Plasmodium falciparum PF3D7_0802900 – Uncharacterized protein [C0H4R2]

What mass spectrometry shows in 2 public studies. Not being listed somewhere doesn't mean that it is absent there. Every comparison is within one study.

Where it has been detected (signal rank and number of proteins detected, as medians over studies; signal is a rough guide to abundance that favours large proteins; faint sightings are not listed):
  cultured cells; no. 990 of 4100 (1 study)
  gametocytes; no. 1600 of 4300 (1 study)
  stage V gametocytes; no. 1400 of 2300 (1 study)

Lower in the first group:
  Plasmodium falciparum gametocytes in cultured human red blood cells | GD1 knockout vs wild type, day 3 | 1.8× (n=5)
  Plasmodium falciparum gametocytes in cultured human red blood cells | GD1 knockout vs wild type, day 5 | 2.6× (n=5)